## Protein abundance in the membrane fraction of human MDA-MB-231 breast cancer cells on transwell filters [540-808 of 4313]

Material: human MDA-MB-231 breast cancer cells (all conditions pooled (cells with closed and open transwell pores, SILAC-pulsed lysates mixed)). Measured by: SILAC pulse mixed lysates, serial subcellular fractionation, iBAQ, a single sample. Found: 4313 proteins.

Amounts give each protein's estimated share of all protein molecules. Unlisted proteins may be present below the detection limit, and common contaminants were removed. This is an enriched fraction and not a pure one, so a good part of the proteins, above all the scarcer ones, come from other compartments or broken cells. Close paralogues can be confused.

Rank	Symbol	Accession	Name	Abundance (%)
540	SRSF7	Q16629	Serine/arginine-rich splicing factor 7	0.03
541	NFU1	Q9UMS0	NFU1 iron-sulfur cluster scaffold homolog, mitochondrial	0.03
542	NFS1	Q9Y697	Cysteine desulfurase	0.03
543	HSDL2	Q6YN16	Hydroxysteroid dehydrogenase-like protein 2	0.029
544	MCCC2	Q9HCC0	Methylcrotonoyl-CoA carboxylase beta chain, mitochondrial	0.029
545	ERP29	P30040	Endoplasmic reticulum resident protein 29	0.029
546	NDUFB8	O95169	NADH dehydrogenase [ubiquinone] 1 beta subcomplex subunit 8, mitochondrial	0.029
547	PSMA1	P25786	Proteasome subunit alpha type-1	0.029
548	RPRD1B	Q9NQG5	Regulation of nuclear pre-mRNA domain-containing protein 1B	0.029
549	SPINT2	O43291	Kunitz-type protease inhibitor 2	0.029
550	G6PD	P11413	Glucose-6-phosphate 1-dehydrogenase	0.029
551	CDA	P32320	Cytidine deaminase	0.029
552	CAVIN3	Q969G5	Caveolae-associated protein 3	0.029
553	NASP	P49321	Nuclear autoantigenic sperm protein	0.029
554	PFDN6	O15212	Prefoldin subunit 6	0.029
555	PSMC6	P62333	26S proteasome regulatory subunit 10B	0.029
556	PDHX	O00330	Pyruvate dehydrogenase protein X component, mitochondrial	0.028
557	ACSL4	O60488	Long-chain-fatty-acid--CoA ligase 4	0.028
558	ACOT2	P49753	Acyl-coenzyme A thioesterase 2, mitochondrial	0.028
559	EIF2S3/EIF2S3B	P41091	Eukaryotic translation initiation factor 2 subunit 3	0.028
560	VASP	P50552	Vasodilator-stimulated phosphoprotein	0.028
561	ATP6V1E1	P36543	V-type proton ATPase subunit E 1	0.028
562	MRPL13	Q9BYD1	Large ribosomal subunit protein uL13m	0.028
563	LAP3	P28838	Cytosol aminopeptidase	0.028
564	HADHB	P55084	Trifunctional enzyme subunit beta, mitochondrial	0.028
565	XRCC6	P12956	X-ray repair cross-complementing protein 6	0.028
566	EIF4B	P23588	Eukaryotic translation initiation factor 4B	0.028
567	GADD45GIP1	Q8TAE8	Large ribosomal subunit protein mL64	0.028
568	CHRAC1	Q9NRG0	Chromatin accessibility complex protein 1	0.028
569	ZMPSTE24	O75844	CAAX prenyl protease 1 homolog	0.028
570	UBE2V1	Q13404	Ubiquitin-conjugating enzyme E2 variant 1	0.028
571	SURF4	O15260	Surfeit locus protein 4	0.028
572	PSMC3	P17980	26S proteasome regulatory subunit 6A	0.028
573	PSMD11	O00231	26S proteasome non-ATPase regulatory subunit 11	0.028
574	TIMM8B	Q9Y5J9	Mitochondrial import inner membrane translocase subunit Tim8 B	0.028
575	CSE1L	P55060	Exportin-2	0.028
576	PDAP1	Q13442	28 kDa heat- and acid-stable phosphoprotein	0.027
577	MPST	P25325	3-mercaptopyruvate sulfurtransferase	0.027
578	NDUFAF2	Q8N183	NADH dehydrogenase [ubiquinone] 1 alpha subcomplex assembly factor 2	0.027
579	EXOSC4	Q9NPD3	Exosome complex component RRP41	0.027
580	KPNB1	Q14974	Importin subunit beta-1	0.027
581	MRPS14	O60783	Small ribosomal subunit protein uS14m	0.027
582	EPB41L2	O43491	Band 4.1-like protein 2	0.027
583	RPL34	P49207	Large ribosomal subunit protein eL34	0.027
584	GATD3	P0DPI2	Glutamine amidotransferase-like class 1 domain-containing protein 3, mitochondrial	0.027
585	SH3GLB1	Q9Y371	Endophilin-B1	0.027
586	UBE2K	P61086	Ubiquitin-conjugating enzyme E2 K	0.027
587	SNRPD3	P62318	Small nuclear ribonucleoprotein Sm D3	0.027
588	RPL27	P61353	Large ribosomal subunit protein eL27	0.027
589	AGTRAP	Q6RW13	Type-1 angiotensin II receptor-associated protein	0.027
590	MAP1LC3B/MAP1LC3B2	Q9GZQ8	Microtubule-associated protein 1 light chain 3 beta	0.027
591	CMC2	Q9NRP2	COX assembly mitochondrial protein 2 homolog	0.027
592	DENR	O43583	Density-regulated protein	0.026
593	EXOSC6	Q5RKV6	Exosome complex component MTR3	0.026
594	ATL3	Q6DD88	Atlastin-3	0.026
595	UBAP2L	Q14157	Ubiquitin-associated protein 2-like	0.026
596	ATP2B1	P20020	Plasma membrane calcium-transporting ATPase 1	0.026
597	RBX1	P62877	E3 ubiquitin-protein ligase RBX1	0.026
598	SLC43A3	Q8NBI5	Equilibrative nucleobase transporter 1	0.026
599	AK4	P27144	Adenylate kinase 4, mitochondrial	0.026
600	ARL6IP5	O75915	PRA1 family protein 3	0.026
601	KPNA2	P52292	Importin subunit alpha-1	0.026
602	CTTN	Q14247	Src substrate cortactin	0.026
603	HINT1	P49773	Adenosine 5'-monophosphoramidase HINT1	0.026
604	CDK1	P06493	Cyclin-dependent kinase 1	0.026
605	CCDC47	Q96A33	PAT complex subunit CCDC47	0.026
606	BANF1	O75531	Barrier-to-autointegration factor	0.026
607	SH3GLB2	Q9NR46	Endophilin-B2	0.026
608	SERBP1	Q8NC51	SERPINE1 mRNA-binding protein 1	0.026
609	ETFA	P13804	Electron transfer flavoprotein subunit alpha, mitochondrial	0.025
610	RAB23	Q9ULC3	Ras-related protein Rab-23	0.025
611	KHSRP	Q92945	Far upstream element-binding protein 2	0.025
612	ACTG1	P63261	Actin, cytoplasmic 2	0.025
613	GPRC5A	Q8NFJ5	Retinoic acid-induced protein 3	0.025
614	TRMT112	Q9UI30	Multifunctional methyltransferase subunit TRM112-like protein	0.025
615	DYNC1I2	Q13409	Cytoplasmic dynein 1 intermediate chain 2	0.025
616	IMMT	Q16891	MICOS complex subunit MIC60	0.025
617	SGTA	O43765	Small glutamine-rich tetratricopeptide repeat-containing protein alpha	0.025
618	COPA	P53621	Coatomer subunit alpha	0.025
619	RPS9	P46781	Small ribosomal subunit protein uS4	0.025
620	MTHFD1	P11586	C-1-tetrahydrofolate synthase, cytoplasmic	0.025
621	ELOVL1	Q9BW60	Very long chain fatty acid elongase 1	0.025
622	LETM1	O95202	Mitochondrial proton/calcium exchanger protein	0.025
623	PODXL	O00592	Podocalyxin	0.025
624	ATP1B1	P05026	Sodium/potassium-transporting ATPase subunit beta-1	0.024
625	GARS1	P41250	Glycine--tRNA ligase	0.024
626	UBQLN1	Q9UMX0	Ubiquilin-1	0.024
627	MBP	P02686	Myelin basic protein	0.024
628	NECTIN2	Q92692	Nectin-2	0.024
629	ATP6V1G1	O75348	V-type proton ATPase subunit G 1	0.024
630	CBX1	P83916	Chromobox protein homolog 1	0.024
631	GLRX	P35754	Glutaredoxin-1	0.024
632	COLGALT1	Q8NBJ5	Procollagen galactosyltransferase 1	0.024
633	NDUFC2/NDUFC2-KCTD14	O95298	NADH dehydrogenase [ubiquinone] 1 subunit C2	0.024
634	ADRM1	Q16186	Proteasomal ubiquitin receptor ADRM1	0.024
635	SDC4	P31431	Syndecan-4	0.024
636	LSM12	Q3MHD2	Protein LSM12	0.024
637	MRPL11	Q9Y3B7	Large ribosomal subunit protein uL11m	0.024
638	PRKAR2A	P13861	cAMP-dependent protein kinase type II-alpha regulatory subunit	0.024
639	ADIRF	Q15847	Adipogenesis regulatory factor	0.024
640	HEBP1	Q9NRV9	Heme-binding protein 1	0.024
641	ACSL3	O95573	Fatty acid CoA ligase Acsl3	0.024
642	CIRBP	Q14011	Cold-inducible RNA-binding protein	0.024
643	GNB4	Q9HAV0	Guanine nucleotide-binding protein subunit beta-4	0.024
644	RRAS2	P62070	Ras-related protein R-Ras2	0.024
645	RPS25	P62851	Small ribosomal subunit protein eS25	0.024
646	MAGED2	Q9UNF1	Melanoma-associated antigen D2	0.024
647	RPL13A	P40429	Large ribosomal subunit protein uL13	0.024
648	PPP2R1A	P30153	Serine/threonine-protein phosphatase 2A 65 kDa regulatory subunit A alpha isoform	0.024
649	NUCB2	P80303	Nucleobindin-2	0.024
650	EDF1	O60869	Endothelial differentiation-related factor 1	0.024
651	PDE12	Q6L8Q7	2',5'-phosphodiesterase 12	0.024
652	ALDH18A1	P54886	Delta-1-pyrroline-5-carboxylate synthase	0.024
653	MPZL1	O95297	Myelin protein zero-like protein 1	0.024
654	RPS10	P46783	Small ribosomal subunit protein eS10	0.023
655	IGFBP4	P22692	Insulin-like growth factor-binding protein 4	0.023
656	SUPT16H	Q9Y5B9	FACT complex subunit SPT16	0.023
657	ARPC4	P59998	Actin-related protein 2/3 complex subunit 4	0.023
658	AIP	O00170	AH receptor-interacting protein	0.023
659	EIF3M	Q7L2H7	Eukaryotic translation initiation factor 3 subunit M	0.023
660	SLC25A1	P53007	Tricarboxylate transport protein, mitochondrial	0.023
661	SSRP1	Q08945	FACT complex subunit SSRP1	0.023
662	PSMA7	O14818	Proteasome subunit alpha type-7	0.023
663	CTSZ	Q9UBR2	Cathepsin Z	0.023
664	EMC4	Q5J8M3	ER membrane protein complex subunit 4	0.023
665	SACM1L	Q9NTJ5	Phosphatidylinositol-3-phosphatase SAC1	0.023
666	PPM1G	O15355	Protein phosphatase 1G	0.023
667	TXNL1	O43396	Thioredoxin-like protein 1	0.023
668	PCYOX1	Q9UHG3	Prenylcysteine oxidase 1	0.023
669	CNP	P09543	2',3'-cyclic-nucleotide 3'-phosphodiesterase	0.023
670	ACTN1	P12814	Alpha-actinin-1	0.023
671	PVR	P15151	Poliovirus receptor	0.023
672	RPL3	P39023	Large ribosomal subunit protein uL3	0.022
673	RDX	P35241	Radixin	0.022
674	SNRPD1	P62314	Small nuclear ribonucleoprotein Sm D1	0.022
675	SCAMP1	O15126	Secretory carrier-associated membrane protein 1	0.022
676	SLC30A7	Q8NEW0	Zinc transporter 7	0.022
677	NPM3	O75607	Nucleoplasmin-3	0.022
678	RBM3	P98179	RNA-binding protein 3	0.022
679	LGALS3	P17931	Galectin-3	0.022
680	DCTN2	Q13561	Dynactin subunit 2	0.022
681	PSMD2	Q13200	26S proteasome non-ATPase regulatory subunit 2	0.022
682	IVD	P26440	Isovaleryl-CoA dehydrogenase, mitochondrial	0.022
683	YAP1	P46937	Transcriptional coactivator YAP1	0.022
684	PTGES3	Q15185	Prostaglandin E synthase 3	0.022
685	GORASP2	Q9H8Y8	Golgi reassembly-stacking protein 2	0.022
686	TXNDC17	Q9BRA2	Thioredoxin domain-containing protein 17	0.022
687	ARLN	Q8WVX3	Sarcoplasmic/endoplasmic reticulum calcium ATPase regulator ARLN	0.022
688	ANXA6	P08133	Annexin A6	0.022
689	ACSF2	Q96CM8	Medium-chain acyl-CoA ligase ACSF2, mitochondrial	0.022
690	PPP4C	P60510	Serine/threonine-protein phosphatase 4 catalytic subunit	0.022
691	LYRM7	Q5U5X0	Complex III assembly factor LYRM7	0.021
692	MRPL21	Q7Z2W9	Large ribosomal subunit protein bL21m	0.021
693	SUMO1	P63165	Small ubiquitin-related modifier 1	0.021
694	TIMM44	O43615	Mitochondrial import inner membrane translocase subunit TIM44	0.021
695	FDX2	Q6P4F2	Ferredoxin-2, mitochondrial	0.021
696	POLDIP2	Q9Y2S7	Polymerase delta-interacting protein 2	0.021
697	SRP19	P09132	Signal recognition particle 19 kDa protein	0.021
698	LRRFIP1	Q32MZ4	Leucine-rich repeat flightless-interacting protein 1	0.021
699	RNF126	Q9BV68	E3 ubiquitin-protein ligase RNF126	0.021
700	RALA	P11233	Ras-related protein Ral-A	0.021
701	ILF2	Q12905	Interleukin enhancer-binding factor 2	0.021
702	BTF3L4	Q96K17	Transcription factor BTF3 homolog 4	0.021
703	DARS1	P14868	Aspartate--tRNA ligase, cytoplasmic	0.021
704	ITGA6	P23229	Integrin alpha-6	0.021
705	TIMM29	Q9BSF4	Mitochondrial import inner membrane translocase subunit Tim29	0.021
706	MRPL46	Q9H2W6	Large ribosomal subunit protein mL46	0.021
707	SLC35B2	Q8TB61	Adenosine 3'-phospho 5'-phosphosulfate transporter 1	0.021
708	SLC25A13	Q9UJS0	Electrogenic aspartate/glutamate antiporter SLC25A13, mitochondrial	0.021
709	PTBP1	P26599	Polypyrimidine tract-binding protein 1	0.021
710	ELOC	Q15369	Elongin-C	0.021
711	RPL4	P36578	Large ribosomal subunit protein uL4	0.021
712	TPM1	P09493	Tropomyosin alpha-1 chain	0.021
713	ARL8A	Q96BM9	ADP-ribosylation factor-like protein 8A	0.021
714	PRDX5	P30044	Peroxiredoxin-5, mitochondrial	0.021
715	COPE	O14579	Coatomer subunit epsilon	0.021
716	NHERF1	O14745	Na(+)/H(+) exchange regulatory cofactor NHE-RF1	0.021
717	SH3GL1	Q99961	Endophilin-A2	0.02
718	HIBADH	P31937	3-hydroxyisobutyrate dehydrogenase, mitochondrial	0.02
719	SNAP29	O95721	Synaptosomal-associated protein 29	0.02
720	DNAJA1	P31689	DnaJ homolog subfamily A member 1	0.02
721	AGPS	O00116	Alkyldihydroxyacetonephosphate synthase, peroxisomal	0.02
722	HIBCH	Q6NVY1	3-hydroxyisobutyryl-CoA hydrolase, mitochondrial	0.02
723	IMPDH2	P12268	Inosine-5'-monophosphate dehydrogenase 2	0.02
724	PFDN4	Q9NQP4	Prefoldin subunit 4	0.02
725	TAP1	Q03518	Antigen peptide transporter 1	0.02
726	DDOST	P39656	Dolichyl-diphosphooligosaccharide--protein glycosyltransferase 48 kDa subunit	0.02
727	NUDC	Q9Y266	Nuclear migration protein nudC	0.02
728	PRDX6	P30041	Peroxiredoxin-6	0.02
729	MCCC1	Q96RQ3	Methylcrotonoyl-CoA carboxylase subunit alpha, mitochondrial	0.02
730	EIF1AX/EIF1AY	P47813	Eukaryotic translation initiation factor 1A, X-chromosomal	0.02
731	EIF1	P41567	Eukaryotic translation initiation factor 1	0.02
732	PCNP	Q8WW12	PEST proteolytic signal-containing nuclear protein	0.02
733	C9orf78	Q9NZ63	Splicing factor C9orf78	0.02
734	CHCHD2/CHCHD2P9	Q9Y6H1	Coiled-coil-helix-coiled-coil-helix domain-containing protein 2	0.02
735	EMC8	O43402	ER membrane protein complex subunit 8	0.02
736	EIF3D	O15371	Eukaryotic translation initiation factor 3 subunit D	0.02
737	DR1	Q01658	Protein Dr1	0.02
738	FH	P07954	Fumarate hydratase, mitochondrial	0.02
739	LIN7C	Q9NUP9	Protein lin-7 homolog C	0.02
740	PLAUR	Q03405	Urokinase plasminogen activator surface receptor	0.019
741	ACAA2	P42765	3-ketoacyl-CoA thiolase, mitochondrial	0.019
742	EEF1E1	O43324	Eukaryotic translation elongation factor 1 epsilon-1	0.019
743	ANP32A	P39687	Acidic leucine-rich nuclear phosphoprotein 32 family member A	0.019
744	RAB35	Q15286	Ras-related protein Rab-35	0.019
745	ATP5MF	P56134	ATP synthase F(0) complex subunit f, mitochondrial	0.019
746	MACROD1	Q9BQ69	ADP-ribose glycohydrolase MACROD1	0.019
747	GLS	O94925	Glutaminase kidney isoform, mitochondrial	0.019
748	ATP6V1B2	P21281	V-type proton ATPase subunit B, brain isoform	0.019
749	CNN3	Q15417	Calponin-3	0.019
750	CD81	P60033	CD81 antigen	0.019
751	COPG1	Q9Y678	Coatomer subunit gamma-1	0.019
752	SSB	P05455	Lupus La protein	0.019
753	LGALS3BP	Q08380	Galectin-3-binding protein	0.019
754	TMEM43	Q9BTV4	Transmembrane protein 43	0.019
755	SEPTIN9	Q9UHD8	Septin-9	0.019
756	FKBP9	O95302	Peptidyl-prolyl cis-trans isomerase FKBP9	0.019
757	SNRPD2	P62316	Small nuclear ribonucleoprotein Sm D2	0.019
758	EIF3A	Q14152	Eukaryotic translation initiation factor 3 subunit A	0.019
759	MRPL34	Q9BQ48	Large ribosomal subunit protein bL34m	0.019
760	EHD1	Q9H4M9	EH domain-containing protein 1	0.019
761	NACA	Q13765	Nascent polypeptide-associated complex subunit alpha	0.018
762	SPCS2	Q15005	Signal peptidase complex subunit 2	0.018
763	RPS24	P62847	Small ribosomal subunit protein eS24	0.018
764	MTPN	P58546	Myotrophin	0.018
765	PHPT1	Q9NRX4	14 kDa phosphohistidine phosphatase	0.018
766	GMFB	P60983	Glia maturation factor beta	0.018
767	RAB8A	P61006	Ras-related protein Rab-8A	0.018
768	BNIP1	Q12981	Vesicle transport protein SEC20	0.018
769	RRAS	P10301	Ras-related protein R-Ras	0.018
770	PSMB1	P20618	Proteasome subunit beta type-1	0.018
771	TECR	Q9NZ01	Very-long-chain enoyl-CoA reductase	0.018
772	DNAJB1	P25685	DnaJ homolog subfamily B member 1	0.018
773	CAPN2	P17655	Calpain-2 catalytic subunit	0.018
774	NDRG3	Q9UGV2	Protein NDRG3	0.018
775	TOMM34	Q15785	Mitochondrial import receptor subunit TOM34	0.018
776	PPT1	P50897	Palmitoyl-protein thioesterase 1	0.018
777	IDH2	P48735	Isocitrate dehydrogenase [NADP], mitochondrial	0.018
778	TACO1	Q9BSH4	Translational activator of cytochrome c oxidase 1	0.018
779	PCK2	Q16822	Phosphoenolpyruvate carboxykinase [GTP], mitochondrial	0.018
780	ADPGK	Q9BRR6	ADP-dependent glucokinase	0.018
781	MESD	Q14696	LRP chaperone MESD	0.018
782	MRPS30	Q9NP92	Large ribosomal subunit protein mL65	0.018
783	ATAD3A	Q9NVI7	ATPase family AAA domain-containing protein 3A	0.018
784	NDUFA8	P51970	NADH dehydrogenase [ubiquinone] 1 alpha subcomplex subunit 8	0.018
785	LAMTOR1	Q6IAA8	Ragulator complex protein LAMTOR1	0.018
786	HDLBP	Q00341	Vigilin	0.018
787	SNRNP70	P08621	U1 small nuclear ribonucleoprotein 70 kDa	0.018
788	PSMC4	P43686	26S proteasome regulatory subunit 6B	0.018
789	NAP1L4	Q99733	Nucleosome assembly protein 1-like 4	0.018
790	SDHB	P21912	Succinate dehydrogenase [ubiquinone] iron-sulfur subunit, mitochondrial	0.018
791	TMED7/TICAM2	Q9Y3B3	Transmembrane emp24 domain-containing protein 7	0.018
792	MRPL48	Q96GC5	Large ribosomal subunit protein mL48	0.017
793	PSMB7	Q99436	Proteasome subunit beta type-7	0.017
794	PSMC1	P62191	26S proteasome regulatory subunit 4	0.017
795	SNRPE	P62304	Small nuclear ribonucleoprotein E	0.017
796	HMGN4	O00479	High mobility group nucleosome-binding domain-containing protein 4	0.017
797	CUTA	O60888	Protein CutA	0.017
798	MDH1	P40925	Malate dehydrogenase, cytoplasmic	0.017
799	ETHE1	O95571	Persulfide dioxygenase ETHE1, mitochondrial	0.017
800	PRDX2	P32119	Peroxiredoxin-2	0.017
801	SCAMP4	Q969E2	Secretory carrier-associated membrane protein 4	0.017
802	RPL5	P46777	Large ribosomal subunit protein uL18	0.017
803	DDX3X/DDX3Y	O00571	ATP-dependent RNA helicase DDX3X	0.017
804	PPP1R18	Q6NYC8	Phostensin	0.017
805	NUDT5	Q9UKK9	ADP-sugar pyrophosphatase	0.017
806	NUDCD2	Q8WVJ2	NudC domain-containing protein 2	0.017
807	AIMP1	Q12904	Aminoacyl tRNA synthase complex-interacting multifunctional protein 1	0.017
808	APEX1	P27695	DNA repair nuclease/redox regulator APEX1	0.017